## Gallus gallus CNDP2 – M20_dimer domain-containing protein

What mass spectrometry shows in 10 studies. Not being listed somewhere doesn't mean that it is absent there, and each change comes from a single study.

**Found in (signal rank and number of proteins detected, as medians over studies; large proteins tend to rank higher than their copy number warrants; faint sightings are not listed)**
- bursa of Fabricius (Gallus gallus with Reticuloendotheliosis virus)	#400 of 5600 (1 study)
- DT40 cells	#420 of 5100 (2 studies, 310 to 540)
- midbrain	#510 of 5800 (1 study)
- skeletal muscle	#260 of 1000 (1 study)
- liver	#490 of 3300 (2 studies, 300 to 690)
- brain	#690 of 6300 (1 study)
- chondrogenic micromass culture	#670 of 5900 (1 study)
- breast muscle	#640 of 1300 (1 study)

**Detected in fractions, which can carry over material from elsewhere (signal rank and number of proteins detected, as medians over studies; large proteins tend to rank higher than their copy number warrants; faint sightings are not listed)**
- pectoralis major muscle, sarcoplasmic reticulum	#410 of 1700 (1 study)
- DT40 cells, chromatin	#1000 of 5700 (1 study)

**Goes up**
- day 15 vs day 1 of chondrogenic culture [chondrogenic micromass cultures from chicken embryonic limb bud chondroprogenitor cells]: 1.8-fold (n=3)
- day 6 vs day 1 of chondrogenic culture [chondrogenic micromass cultures from chicken embryonic limb bud chondroprogenitor cells]: 1.6-fold (n=3)